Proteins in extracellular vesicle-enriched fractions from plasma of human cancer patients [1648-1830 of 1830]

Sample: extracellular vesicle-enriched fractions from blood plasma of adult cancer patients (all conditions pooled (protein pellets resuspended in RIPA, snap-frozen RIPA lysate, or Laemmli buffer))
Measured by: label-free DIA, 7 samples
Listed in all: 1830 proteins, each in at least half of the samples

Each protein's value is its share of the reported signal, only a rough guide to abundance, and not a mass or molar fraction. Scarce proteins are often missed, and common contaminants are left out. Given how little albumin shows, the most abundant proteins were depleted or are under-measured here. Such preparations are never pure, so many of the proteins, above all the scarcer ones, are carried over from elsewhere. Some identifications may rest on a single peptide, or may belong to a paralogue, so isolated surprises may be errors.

gene	protein	abundance (ppm)	seen in	annotated in
NME1	Nucleoside diphosphate kinase A	5.4	4/7	cytoplasm and nucleus
PRNP	Major prion protein	5.3	4/7	cell membrane and Golgi
TIE1	Tyrosine-protein kinase receptor Tie-1	5.3	4/7	cell membrane
RTCA	RNA 3'-terminal phosphate cyclase	5.3	4/7	nucleus and nucleoplasm
TBC1D10A	TBC1 domain family member 10A	5.3	4/7	cell projection and microvillus
NANS	N-acetylneuraminate-9-phosphate synthase	5.3	4/7	
PFKM	ATP-dependent 6-phosphofructokinase, muscle type	5.2	5/7	cytoplasm
PLXNA4	Plexin-A4	5.2	6/7	cell membrane
DOCK10	Dedicator of cytokinesis protein 10	5.1	6/7	nucleus and cytoplasm
AIFM1	Apoptosis-inducing factor 1, mitochondrial	5.1	4/7	mitochondrion and cytoplasm
ISOC1	Isochorismatase domain-containing protein 1	5.1	4/7	
DDI2	Protein DDI1 homolog 2	5	6/7	cytoplasm and cytosol
ATL3	Atlastin-3	5	6/7	endoplasmic reticulum
RABGAP1	Rab GTPase-activating protein 1	5	4/7	cytoplasm and cytosol
MTDH	Protein LYRIC	5	4/7	endoplasmic reticulum and nucleus
SIGLEC9	Sialic acid-binding Ig-like lectin 9	5	4/7	membrane
RPL15	Large ribosomal subunit protein eL15	5	4/7	cytoplasm
CUL2	Cullin-2	5	6/7	nucleus
ENPP7/ENPP4	Ectonucleotide pyrophosphatase/phosphodiesterase family member 7	4.9	6/7	cell membrane
PLOD1	Procollagen-lysine,2-oxoglutarate 5-dioxygenase 1	4.9	5/7	rough endoplasmic reticulum membrane
DDX6	Probable ATP-dependent RNA helicase DDX6	4.9	6/7	cytoplasm and p-body
ART4	Ecto-ADP-ribosyltransferase 4	4.9	4/7	cell membrane
SLC19A1	Reduced folate transporter	4.9	4/7	cell membrane and apical cell membrane
SIL1	Nucleotide exchange factor SIL1	4.9	5/7	endoplasmic reticulum
LRRC59	Leucine-rich repeat-containing protein 59	4.8	5/7	microsome membrane and endoplasmic reticulum
CMPK1	UMP-CMP kinase	4.8	6/7	nucleus and cytoplasm
CSNK2A1/CSNK2A3	Casein kinase II subunit alpha	4.7	6/7	nucleus
GATD1	Glutamine amidotransferase-like class 1 domain-containing protein 1	4.7	4/7	secreted and early endosome
RPS23	Small ribosomal subunit protein uS12	4.7	4/7	cytoplasm and cytosol
EIF5	Eukaryotic translation initiation factor 5	4.6	6/7	cytoplasm
PYGL	Glycogen phosphorylase, liver form	4.6	6/7	cytoplasm and cytosol
IGF2R	Cation-independent mannose-6-phosphate receptor	4.6	4/7	Golgi and endosome membrane
PCYOX1L	Prenylcysteine oxidase 1-like	4.4	5/7	secreted
FAM234A	Protein FAM234A	4.4	5/7	membrane
GRK2	Beta-adrenergic receptor kinase 1	4.4	6/7	cytoplasm and cell membrane
CRLF3	Cytokine receptor-like factor 3	4.4	4/7	cytoplasm
VPS26A	Vacuolar protein sorting-associated protein 26A	4.4	4/7	cytoplasm and endosome membrane
COL5A2	Collagen alpha-2(V) chain	4.3	4/7	secreted and extracellular space
ASAP2	Arf-GAP with SH3 domain, ANK repeat and PH domain-containing protein 2	4.3	4/7	cytoplasm and Golgi
CD247	T-cell surface glycoprotein CD3 zeta chain	4.3	4/7	cell membrane
ABRACL	Costars family protein ABRACL	4.3	4/7	
PREP	Prolyl endopeptidase	4.2	5/7	cytoplasm
RPS4X	Small ribosomal subunit protein eS4, X isoform	4.2	4/7	cytoplasm and nucleus
INPP5A	Inositol polyphosphate-5-phosphatase A	4.2	5/7	cell membrane and cell projection
COPS2	COP9 signalosome complex subunit 2	4.2	5/7	cytoplasm and nucleus
MOB1B	MOB kinase activator 1B	4.1	6/7	cytoplasm and nucleus
PLXND1	Plexin-D1	4.1	6/7	cell membrane and cell projection
CPOX	Oxygen-dependent coproporphyrinogen-III oxidase, mitochondrial	4.1	4/7	mitochondrion
PEF1	Peflin	4.1	6/7	cytoplasm and endoplasmic reticulum
RO60	RNA-binding protein RO60	4.1	5/7	cytoplasm
GLO1	Lactoylglutathione lyase	4.1	4/7	
ATP6V0A2	V-type proton ATPase 116 kDa subunit a 2	4.1	6/7	cell membrane and endosome membrane
MMP3	Stromelysin-1	4.1	4/7	secreted and extracellular space
PTPRF	Receptor-type tyrosine-protein phosphatase F	4	5/7	membrane
RPS19	Small ribosomal subunit protein eS19	3.9	4/7	cytoplasm and nucleus
MBLAC2	Acyl-coenzyme A thioesterase MBLAC2	3.9	4/7	endoplasmic reticulum and cell membrane
BANF1	Barrier-to-autointegration factor	3.8	4/7	nucleus and chromosome
GBE1	1,4-alpha-glucan-branching enzyme	3.8	4/7	
RPS7	Small ribosomal subunit protein eS7	3.8	4/7	cytoplasm and cytoskeleton
IMPDH2	Inosine-5'-monophosphate dehydrogenase 2	3.7	4/7	cytoplasm and nucleus
ABCB10	ATP-binding cassette sub-family B member 10, mitochondrial	3.6	6/7	mitochondrion
CNNM2	Metal transporter CNNM2	3.6	6/7	cell membrane
CTDSPL	CTD small phosphatase-like protein	3.6	5/7	nucleus
YOD1	Ubiquitin thioesterase OTU1	3.5	5/7	cytoplasm
STX8	Syntaxin-8	3.5	5/7	membrane
VWA5A	von Willebrand factor A domain-containing protein 5A	3.5	4/7	
TMEM33	Transmembrane protein 33	3.4	5/7	endoplasmic reticulum and melanosome
MYO1D	Unconventional myosin-Id	3.4	7/7	cytoplasm and perikaryon
PLAT	Tissue-type plasminogen activator	3.4	5/7	secreted and extracellular space
OPTN	Optineurin	3.3	5/7	cytoplasm and perinuclear region
EMCN	Endomucin	3.3	7/7	cell membrane and membrane
SEC23A	Protein transport protein Sec23A	3.3	4/7	cytoplasmic vesicle and copii-coated vesicle membrane
AGO2	Protein argonaute-2	3.3	4/7	cytoplasm and p-body
GRK5	G protein-coupled receptor kinase 5	3.3	4/7	cytoplasm and nucleus
GTPBP1	GTP-binding protein 1	3.3	5/7	cytoplasm
S100A12	Protein S100-A12	3.2	4/7	secreted and cytoplasm
FARSB	Phenylalanine--tRNA ligase beta subunit	3.2	5/7	cytoplasm
SLC6A6	Sodium- and chloride-dependent taurine transporter	3.2	4/7	cell membrane
F10	Coagulation factor X	3.2	6/7	secreted
CDH23	Cadherin-23	3.2	4/7	cell membrane
SERINC3	Serine incorporator 3	3.2	4/7	cell membrane and Golgi
ARAP1	Arf-GAP with Rho-GAP domain, ANK repeat and PH domain-containing protein 1	3.2	6/7	cytoplasm and Golgi
RPS10	Small ribosomal subunit protein eS10	3.2	5/7	cytoplasm and nucleus
RHOC	Rho-related GTP-binding protein RhoC	3.1	6/7	cell membrane and cleavage furrow
CAPN5	Calpain-5	3.1	6/7	
MINPP1	Multiple inositol polyphosphate phosphatase 1	3	6/7	endoplasmic reticulum and secreted
LIPH	Lipase member H	3	4/7	secreted and cell membrane
IPO5	Importin-5	3	6/7	cytoplasm and nucleus
NSDHL	Sterol-4-alpha-carboxylate 3-dehydrogenase, decarboxylating	2.9	4/7	endoplasmic reticulum and lipid droplet
C1QBP	Complement component 1 Q subcomponent-binding protein, mitochondrial	2.9	6/7	mitochondrion and nucleus
GOT2	Aspartate aminotransferase, mitochondrial	2.8	4/7	mitochondrion and cell membrane
CSNK1G1	Casein kinase I isoform gamma-1	2.8	5/7	cytoplasm
ATG3	Ubiquitin-like-conjugating enzyme ATG3	2.8	5/7	cytoplasm
CUL3	Cullin-3	2.8	5/7	nucleus and Golgi
ARFGEF2/ARFGEF1	Brefeldin A-inhibited guanine nucleotide-exchange protein 2	2.8	4/7	cytoplasm and membrane
CAMK1	Calcium/calmodulin-dependent protein kinase type 1	2.8	6/7	cytoplasm and nucleus
RASA1	Ras GTPase-activating protein 1	2.8	5/7	cytoplasm
PFAS	Phosphoribosylformylglycinamidine synthase	2.7	4/7	cytoplasm
ARPC5L	Actin-related protein 2/3 complex subunit 5-like protein	2.7	4/7	cytoplasm and cytoskeleton
RNASE4	Ribonuclease 4	2.7	6/7	secreted
AP3B1	AP-3 complex subunit beta-1	2.7	4/7	cytoplasmic vesicle and clathrin-coated vesicle membrane
SDHB	Succinate dehydrogenase [ubiquinone] iron-sulfur subunit, mitochondrial	2.6	4/7	mitochondrion
TAF15	TATA-binding protein-associated factor 2N	2.6	6/7	nucleus and cytoplasm
PLCB4	1-phosphatidylinositol 4,5-bisphosphate phosphodiesterase beta-4	2.6	5/7	cell membrane
CLIC2	Chloride intracellular channel protein 2	2.5	4/7	cytoplasm and membrane
PLCG2	1-phosphatidylinositol 4,5-bisphosphate phosphodiesterase gamma-2	2.5	4/7	membrane raft
S100A16	Protein S100-A16	2.4	5/7	nucleus and nucleolus
TGFB1I1	Transforming growth factor beta-1-induced transcript 1 protein	2.4	6/7	cell junction and focal adhesion
ELOC	Elongin-C	2.4	4/7	nucleus
FOLH1	Glutamate carboxypeptidase 2	2.4	5/7	cell membrane and cytoplasm
CNRIP1	CB1 cannabinoid receptor-interacting protein 1	2.4	4/7	
UBAC1	Ubiquitin-associated domain-containing protein 1	2.4	5/7	cytoplasm
XYLT2	Xylosyltransferase 2	2.3	6/7	Golgi and secreted
HUWE1	E3 ubiquitin-protein ligase HUWE1	2.3	6/7	cytoplasm and nucleus
EIF3G	Eukaryotic translation initiation factor 3 subunit G	2.2	6/7	cytoplasm and nucleus
HSPH1	Heat shock protein 105 kDa	2	4/7	cytoplasm
EIF3A	Eukaryotic translation initiation factor 3 subunit A	2	6/7	cytoplasm
PTBP1	Polypyrimidine tract-binding protein 1	2	4/7	nucleus
FERMT2	Fermitin family homolog 2	2	4/7	cytoplasm and cell cortex
COPG1	Coatomer subunit gamma-1	2	5/7	cytoplasm and Golgi
ATP6V0D2	V-type proton ATPase subunit d 2	2	5/7	
CCRL2	C-C chemokine receptor-like 2	1.9	4/7	cell membrane
HTT	Huntingtin	1.9	4/7	cytoplasm and nucleus
SYNCRIP	Heterogeneous nuclear ribonucleoprotein Q	1.9	6/7	cytoplasm and microsome
GNA12	Guanine nucleotide-binding protein subunit alpha-12	1.9	4/7	cell membrane and lateral cell membrane
FARSA	Phenylalanine--tRNA ligase alpha subunit	1.9	5/7	cytoplasm
BAG5	BAG family molecular chaperone regulator 5	1.8	5/7	
ADGRG1	Adhesion G-protein coupled receptor G1	1.8	6/7	cell membrane and secreted
GSDMA	Gasdermin-A	1.8	4/7	cytoplasm and perinuclear region
SDR9C7	Short-chain dehydrogenase/reductase family 9C member 7	1.8	4/7	cytoplasm
RAB38	Ras-related protein Rab-38	1.8	4/7	cell membrane and melanosome
SUCLA2	Succinate--CoA ligase [ADP-forming] subunit beta, mitochondrial	1.8	4/7	mitochondrion
DAB2	Disabled homolog 2	1.7	5/7	cytoplasm and cytoplasmic vesicle
ZDHHC5	Palmitoyltransferase ZDHHC5	1.7	4/7	cell membrane and synapse
RUFY1	RUN and FYVE domain-containing protein 1	1.7	5/7	early endosome membrane
CUL4A/CUL4B	Cullin-4A	1.7	6/7	
NDUFA13	NADH dehydrogenase [ubiquinone] 1 alpha subcomplex subunit 13	1.7	4/7	mitochondrion and nucleus
GUCY1A1	Guanylate cyclase soluble subunit alpha-1	1.6	4/7	cytoplasm
HEBP2	Heme-binding protein 2	1.6	6/7	cytoplasm and mitochondrion
ICA1	Islet cell autoantigen 1	1.6	4/7	cytoplasm and cytosol
C11orf54	Ester hydrolase C11orf54	1.6	4/7	nucleus and cytoplasm
GORASP2	Golgi reassembly-stacking protein 2	1.5	4/7	Golgi and endoplasmic reticulum
RIC8A	Chaperone Ric-8A	1.5	6/7	cytoplasm and cell cortex
MTOR	Serine/threonine-protein kinase mTOR	1.5	6/7	lysosome and endoplasmic reticulum
CAD	Multifunctional protein CAD	1.5	5/7	cytoplasm and nucleus
NDUFB10	NADH dehydrogenase [ubiquinone] 1 beta subcomplex subunit 10	1.5	4/7	mitochondrion
SLC2A5	Solute carrier family 2, facilitated glucose transporter member 5	1.4	5/7	apical cell membrane and cell membrane
TRIM25	E3 ubiquitin/ISG15 ligase TRIM25	1.3	6/7	cytoplasm and stress granule
PSMG1	Proteasome assembly chaperone 1	1.3	5/7	cytoplasm and endoplasmic reticulum
GLTP	Glycolipid transfer protein	1.3	5/7	cytoplasm
SERPINB10	Serpin B10	1.2	4/7	nucleus and cytoplasm
MAP3K20	Mitogen-activated protein kinase kinase kinase 20	1.2	4/7	cytoplasm and nucleus
SH3GLB1	Endophilin-B1	1.2	4/7	cytoplasm and Golgi
ATP6V1C1	V-type proton ATPase subunit C 1	1.2	4/7	cytoplasmic vesicle and secretory vesicle
TP53I3	Quinone oxidoreductase PIG3	1.1	4/7	
RIT1	GTP-binding protein Rit1	1.1	5/7	cell membrane
DNAJB4	DnaJ homolog subfamily B member 4	1.1	6/7	cytoplasm and cell membrane
EIF4G1	Eukaryotic translation initiation factor 4 gamma 1	1.1	4/7	cytoplasm and nucleus
ISG20	Interferon-stimulated gene 20 kDa protein	1.1	5/7	nucleus and nucleolus
UNC45A	Protein unc-45 homolog A	1	5/7	cytoplasm and perinuclear region
DCXR	L-xylulose reductase	1	4/7	membrane
APPL1	DCC-interacting protein 13-alpha	0.99	5/7	early endosome membrane and nucleus
NOMO3/NOMO1/NOMO2	BOS complex subunit NOMO3	0.98	4/7	endoplasmic reticulum
VPS13C	Intermembrane lipid transfer protein VPS13C	0.97	6/7	mitochondrion and lipid droplet
CSNK1A1	Casein kinase I isoform alpha	0.96	4/7	cytoplasm and cytoskeleton
SPRYD7	SPRY domain-containing protein 7	0.93	6/7	
RPLP0	Large ribosomal subunit protein uL10	0.88	5/7	nucleus and cytoplasm
CAST	Calpastatin	0.87	5/7	
PI4K2B	Phosphatidylinositol 4-kinase type 2-beta	0.85	4/7	cytoplasm and cytosol
MPDU1	Mannose-P-dolichol utilization defect 1 protein	0.84	4/7	membrane
EXOC4	Exocyst complex component 4	0.82	4/7	midbody and midbody ring
SCYL2	SCY1-like protein 2	0.81	5/7	cytoplasmic vesicle and clathrin-coated vesicle
PANX1	Pannexin-1	0.79	5/7	cell membrane and endoplasmic reticulum
MBP	Myelin basic protein	0.77	4/7	myelin membrane and nucleus
DNAJC13	DnaJ homolog subfamily C member 13	0.75	6/7	early endosome and early endosome membrane
PRPSAP1	Phosphoribosyl pyrophosphate synthase-associated protein 1	0.72	4/7	
SLC22A4	Solute carrier family 22 member 4	0.69	5/7	apical cell membrane and basal cell membrane
PIP5K1C	Phosphatidylinositol 4-phosphate 5-kinase type-1 gamma	0.67	4/7	cell membrane and endomembrane system
FCGR3B	Low affinity immunoglobulin gamma Fc region receptor III-B	0.6	4/7	cell membrane and secreted
CA3	Carbonic anhydrase 3	0.57	4/7	cytoplasm
KIDINS220	Kinase D-interacting substrate of 220 kDa	0.48	4/7	membrane and late endosome
RPS2	Small ribosomal subunit protein uS5	0.44	5/7	cytoplasm and nucleus
MAP2K1	Dual specificity mitogen-activated protein kinase kinase 1	0.34	4/7	cytoplasm and cytoskeleton